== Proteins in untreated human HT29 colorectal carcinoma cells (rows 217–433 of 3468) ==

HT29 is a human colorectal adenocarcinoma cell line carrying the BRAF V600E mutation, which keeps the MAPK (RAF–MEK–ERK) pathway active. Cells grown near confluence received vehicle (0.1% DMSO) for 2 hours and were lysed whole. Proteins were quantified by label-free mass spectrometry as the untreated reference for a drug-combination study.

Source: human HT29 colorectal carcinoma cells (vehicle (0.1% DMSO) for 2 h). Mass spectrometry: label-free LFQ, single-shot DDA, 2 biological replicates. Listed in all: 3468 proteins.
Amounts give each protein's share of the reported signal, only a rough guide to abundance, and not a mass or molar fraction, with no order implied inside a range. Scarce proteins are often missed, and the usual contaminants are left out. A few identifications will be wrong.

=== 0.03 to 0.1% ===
- ATP-binding cassette sub-family E member 1 (ABCE1)
- 3-ketoacyl-CoA thiolase, mitochondrial (ACAA2)
- Complex I assembly factor ACAD9, mitochondrial (ACAD9)
- Alpha-actinin-1 (ACTN1)
- Actin-related protein 2 (ACTR2)
- Actin-related protein 3 (ACTR3)
- Anterior gradient protein 2 homolog (AGR2)
- Delta-1-pyrroline-5-carboxylate synthase (ALDH18A1)
- THO complex subunit 4 (ALYREF)
- Acidic leucine-rich nuclear phosphoprotein 32 family member A (ANP32A)
- Acidic leucine-rich nuclear phosphoprotein 32 family member B (ANP32B)
- Annexin A5 (ANXA5)
- ADP-ribosylation factor 1 (ARF1/ARF3)
- Sodium/potassium-transporting ATPase subunit alpha-1 (ATP1A1)
- Calcyclin-binding protein (CACYBP)
- Multifunctional protein CAD (CAD)
- Calretinin (CALB2)
- Cullin-associated NEDD8-dissociated protein 1 (CAND1)
- Calnexin (CANX)
- Adenylyl cyclase-associated protein 1 (CAP1)
- Caprin-1 (CAPRIN1)
- F-actin-capping protein subunit alpha-1 (CAPZA1)
- F-actin-capping protein subunit beta (CAPZB)
- Catechol O-methyltransferase (COMT)
- Coatomer subunit alpha (COPA)
- Coatomer subunit beta (COPB1)
- Cellular retinoic acid-binding protein 2 (CRABP2)
- Cysteine-rich protein 1 (CRIP1)
- Citrate synthase, mitochondrial (CS)
- Catenin alpha-1 (CTNNA1)
- Catenin delta-1 (CTNND1)
- Src substrate cortactin (CTTN)
- Aspartate--tRNA ligase, cytoplasmic (DARS1)
- DNA damage-binding protein 1 (DDB1)
- ATP-dependent RNA helicase DDX1 (DDX1)
- Nucleolar RNA helicase 2 (DDX21)
- ATP-dependent RNA helicase DDX3X (DDX3X)
- Desmoplakin (DSP)
- Destrin (DSTN)
- Deoxyuridine 5'-triphosphate nucleotidohydrolase, mitochondrial (DUT)
- 116 kDa U5 small nuclear ribonucleoprotein component (EFTUD2)
- Eukaryotic translation initiation factor 2A (EIF2A)
- Eukaryotic translation initiation factor 2 subunit 1 (EIF2S1)
- Eukaryotic translation initiation factor 2 subunit 3 (EIF2S3/EIF2S3B)
- Eukaryotic translation initiation factor 3 subunit A (EIF3A)
- Eukaryotic translation initiation factor 3 subunit C (EIF3C/EIF3CL)
- Eukaryotic translation initiation factor 3 subunit I (EIF3I)
- Eukaryotic translation initiation factor 3 subunit J (EIF3J)
- Eukaryotic translation initiation factor 3 subunit L (EIF3L)
- Eukaryotic initiation factor 4A-III (EIF4A3)
- Eukaryotic translation initiation factor 4H (EIF4H)
- Eukaryotic translation initiation factor 5B (EIF5B)
- Eukaryotic translation initiation factor 6 (EIF6)
- ELAV-like protein 1 (ELAVL1)
- Epithelial cell adhesion molecule (EPCAM)
- Epiplakin (EPPK1)
- Enhancer of rudimentary homolog (ERH)
- Electron transfer flavoprotein subunit alpha, mitochondrial (ETFA)
- Electron transfer flavoprotein subunit beta (ETFB)
- RNA-binding protein EWS (EWSR1)
- Ezrin (EZR)
- Flap endonuclease 1 (FEN1)
- Peptidyl-prolyl cis-trans isomerase FKBP1A (FKBP1A)
- Peptidyl-prolyl cis-trans isomerase FKBP4 (FKBP4)
- Far upstream element-binding protein 1 (FUBP1)
- Ras GTPase-activating protein-binding protein 2 (G3BP2)
- Glycine--tRNA ligase (GARS1)
- Trifunctional purine biosynthetic protein adenosine-3 (GART)
- Glutamine--fructose-6-phosphate aminotransferase [isomerizing] 1 (GFPT1)
- Lactoylglutathione lyase (GLO1)
- Glutamate dehydrogenase 1, mitochondrial (GLUD1/GLUD2)
- GMP synthase [glutamine-hydrolyzing] (GMPS)
- Gelsolin (GSN)
- Eukaryotic peptide chain release factor GTP-binding subunit ERF3A (GSPT1)
- Glutathione reductase, mitochondrial (GSR)
- Histone H1.2 (H1-2)
- Histone H2A.V (H2AZ2/H2AZ1)
- Histone H2B type 1-O (H2BC17/H2BC3/H2BC26/…)
- Histone H3.1 (H3C1/H3-4/H3-3A/…)
- Vigilin (HDLBP)
- Adenosine 5'-monophosphoramidase HINT1 (HINT1)
- High mobility group protein B2 (HMGB2)
- Heterogeneous nuclear ribonucleoprotein A0 (HNRNPA0)
- Heterogeneous nuclear ribonucleoprotein A/B (HNRNPAB)
- Heterogeneous nuclear ribonucleoprotein R (HNRNPR)
- Heterogeneous nuclear ribonucleoprotein U-like protein 1 (HNRNPUL1)
- Heterogeneous nuclear ribonucleoprotein U-like protein 2 (HNRNPUL2)
- Isoleucine--tRNA ligase, cytoplasmic (IARS1)
- Isocitrate dehydrogenase [NADP], mitochondrial (IDH2)
- MICOS complex subunit MIC60 (IMMT)
- Importin-5 (IPO5)
- Importin-7 (IPO7)
- Integrin beta-4 (ITGB4)
- Junction plakoglobin (JUP)
- Lysine--tRNA ligase (KARS1)
- Importin subunit alpha-1 (KPNA2)
- Cytosol aminopeptidase (LAP3)
- Galectin-3-binding protein (LGALS3BP)
- LIM domain and actin-binding protein 1 (LIMA1)
- Microtubule-associated protein RP/EB family member 1 (MAPRE1)
- S-adenosylmethionine synthase isoform type-2 (MAT2A)
- DNA replication licensing factor MCM3 (MCM3)
- DNA replication licensing factor MCM4 (MCM4)
- DNA replication licensing factor MCM5 (MCM5)
- DNA replication licensing factor MCM6 (MCM6)
- DNA replication licensing factor MCM7 (MCM7)
- Malate dehydrogenase, cytoplasmic (MDH1)
- Macrophage migration inhibitory factor (MIF)
- S-methyl-5'-thioadenosine phosphorylase (MTAP)
- Mucin-5AC (MUC5AC)
- Myosin regulatory light chain 12A (MYL12A/MYL12B)
- Unconventional myosin-Ic (MYO1C)
- Nascent polypeptide-associated complex subunit alpha (NACA)
- Asparagine--tRNA ligase, cytoplasmic (NARS1)
- Nuclear autoantigenic sperm protein (NASP)
- E3 ubiquitin-protein ligase NEDD4 (NEDD4)
- Puromycin-sensitive aminopeptidase (NPEPPS)
- NAD(P)H dehydrogenase [quinone] 1 (NQO1)
- Nuclear mitotic apparatus protein 1 (NUMA1)
- Obg-like ATPase 1 (OLA1)
- Poly [ADP-ribose] polymerase 1 (PARP1)
- Phosphatidylethanolamine-binding protein 1 (PEBP1)
- ATP-dependent 6-phosphofructokinase, platelet type (PFKP)
- 6-phosphogluconate dehydrogenase, decarboxylating (PGD)
- Prohibitin 1 (PHB1)
- Prohibitin-2 (PHB2)
- Serine/threonine-protein phosphatase PP1-alpha catalytic subunit (PPP1CA)
- Serine/threonine-protein phosphatase 2A 65 kDa regulatory subunit A alpha isoform (PPP2R1A)
- Thioredoxin-dependent peroxide reductase, mitochondrial (PRDX3)
- Glucosidase 2 subunit beta (PRKCSH)
- Pre-mRNA-processing factor 19 (PRPF19)
- Pre-mRNA-processing-splicing factor 8 (PRPF8)
- Phosphoserine aminotransferase (PSAT1)
- Proteasome subunit alpha type-1 (PSMA1)
- Proteasome subunit alpha type-5 (PSMA5)
- Proteasome subunit alpha type-6 (PSMA6)
- Proteasome subunit alpha type-7 (PSMA7)
- 26S proteasome regulatory subunit 7 (PSMC2)
- 26S proteasome non-ATPase regulatory subunit 1 (PSMD1)
- 26S proteasome non-ATPase regulatory subunit 11 (PSMD11)
- Prothymosin alpha (PTMA)
- Ras-related protein Rab-11B (RAB11B/RAB11A)
- Ras-related protein Rab-1B (RAB1B)
- Ras-related protein Rab-7a (RAB7A)
- RNA-binding protein Raly (RALY)
- Arginine--tRNA ligase, cytoplasmic (RARS1)
- Histone-binding protein RBBP7 (RBBP7)
- RNA-binding protein 3 (RBM3)
- RNA-binding motif protein, X chromosome (RBMX)
- Regulator of chromosome condensation (RCC1)
- Protein RCC2 (RCC2)
- Reticulocalbin-1 (RCN1)
- Transforming protein RhoA (RHOA)
- Ribonuclease inhibitor (RNH1)
- Large ribosomal subunit protein uL16 (RPL10)
- Large ribosomal subunit protein uL5 (RPL11)
- Large ribosomal subunit protein uL13 (RPL13A)
- Large ribosomal subunit protein eL14 (RPL14)
- Large ribosomal subunit protein eL20 (RPL18A)
- Large ribosomal subunit protein eL21 (RPL21)
- Large ribosomal subunit protein eL22 (RPL22)
- Large ribosomal subunit protein uL23 (RPL23A)
- Large ribosomal subunit protein uL24 (RPL26)
- Large ribosomal subunit protein uL15 (RPL27A)
- Large ribosomal subunit protein eL30 (RPL30)
- Large ribosomal subunit protein uL29 (RPL35)
- Large ribosomal subunit protein eL36 (RPL36)
- Large ribosomal subunit protein uL2 (RPL8)
- Large ribosomal subunit protein uL6 (RPL9)
- Small ribosomal subunit protein uS11 (RPS14)
- Small ribosomal subunit protein uS8 (RPS15A)
- Small ribosomal subunit protein eS17 (RPS17)
- Small ribosomal subunit protein eS25 (RPS25)
- Small ribosomal subunit protein eS26 (RPS26/RPS26P11)
- Small ribosomal subunit protein eS27 (RPS27)
- Ribosomal L1 domain-containing protein 1 (RSL1D1)
- RNA-splicing ligase RtcB homolog (RTCB)
- Protein S100-A10 (S100A10)
- Protein S100-A11 (S100A11)
- Protein S100-A6 (S100A6)
- Protein S100-P (S100P)
- Septin-9 (SEPTIN9)
- SERPINE1 mRNA-binding protein 1 (SERBP1)
- Leukocyte elastase inhibitor (SERPINB1)
- Splicing factor 3B subunit 1 (SF3B1)
- Splicing factor 3B subunit 2 (SF3B2)
- Splicing factor 3B subunit 3 (SF3B3)
- Serine hydroxymethyltransferase, mitochondrial (SHMT2)
- Solute carrier family 12 member 2 (SLC12A2)
- Amino acid transporter heavy chain SLC3A2 (SLC3A2)
- Gamma-synuclein (SNCG)
- U5 small nuclear ribonucleoprotein 200 kDa helicase (SNRNP200)
- Small nuclear ribonucleoprotein Sm D2 (SNRPD2)
- Superoxide dismutase [Cu-Zn] (SOD1)
- Sorbitol dehydrogenase (SORD)
- Serine/arginine-rich splicing factor 1 (SRSF1)
- Serine/arginine-rich splicing factor 3 (SRSF3)
- Serine/arginine-rich splicing factor 6 (SRSF6)
- Serine-threonine kinase receptor-associated protein (STRAP)
- FACT complex subunit SPT16 (SUPT16H)
- Threonine--tRNA ligase 1, cytoplasmic (TARS1)
- Tubulin-specific chaperone A (TBCA)
- Transferrin receptor protein 1 (TFRC)
- Tight junction protein 2 (TJP2)
- Talin-1 (TLN1)
- Translationally-controlled tumor protein (TPT1)
- Heat shock protein 75 kDa, mitochondrial (TRAP1)
- Tubulin alpha-1C chain (TUBA1C)
- Thioredoxin domain-containing protein 5 (TXNDC5)
- SUMO-activating enzyme subunit 2 (UBA2)
- Cytochrome b-c1 complex subunit 1, mitochondrial (UQCRC1)
- Ubiquitin carboxyl-terminal hydrolase 14 (USP14)
- Valine--tRNA ligase (VARS1)
- Non-selective voltage-gated ion channel VDAC2 (VDAC2)
- Villin-1 (VIL1)
- Exportin-1 (XPO1)
- Tyrosine--tRNA ligase, cytoplasmic (YARS1)